Title: Melanoma-associated antigen B1 (MAGEB1), Homo sapiens

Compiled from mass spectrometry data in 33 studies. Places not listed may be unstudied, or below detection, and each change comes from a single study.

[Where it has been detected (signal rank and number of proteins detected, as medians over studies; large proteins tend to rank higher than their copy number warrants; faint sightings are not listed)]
giant cell tumor of bone cells — rank 730 of 7000 (1 study)
OECM-1 cells — rank 830 of 6700 (1 study)
SK-MEL-2 cells — rank 930 of 6600 (1 study)
NBL-S cells — rank 1200 of 3900 (1 study)
DAOY cells — rank 1500 of 5900 (2 studies, 1200 to 1800)
UM-UC-3 cells — rank 1500 of 5200 (1 study)
K562 cells — rank 1700 of 6500 (18 studies, middle half 1300 to 2600)
testis — rank 1900 of 5700 (1 study)
melanoma cells — rank 2800 of 7400 (1 study)
AMO-1 cells — rank 2400 of 5300 (1 study)
NCI-H929 cells — rank 3300 of 8500 (1 study)
imBMEP-A cells — rank 2100 of 3500 (1 study)
H460 cells — rank 3000 of 6500 (1 study)
naive pluripotent stem cells — rank 2900 of 4300 (1 study)
NALM-6 cells — rank 4400 of 8100 (1 study)

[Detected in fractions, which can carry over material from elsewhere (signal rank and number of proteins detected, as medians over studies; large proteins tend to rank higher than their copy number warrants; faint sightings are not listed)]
K562 cells, lysosomal insoluble fraction — rank 1000 of 3600 (1 study)

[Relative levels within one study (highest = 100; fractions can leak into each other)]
SK-MEL-2 cells 100, K562 cells 90
K562 cells 100

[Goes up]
human K562 chronic myeloid leukemia cells and their imatinib-resistant derivative ImR | imatinib-resistant ImR vs parental K562, both drug-free | 1.6x (n=4)
human SH-SY5Y neuroblastoma cells | differentiation for 10 days vs undifferentiated, wild type | quantified only in WT differentiated 10 (n=3)

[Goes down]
lysosomes isolated by Lyso-IP from human K562 CRISPRi cells (total lysosomal extract) | ATP6V1E1 knockdown vs non-targeting control | 1.5x (n=3)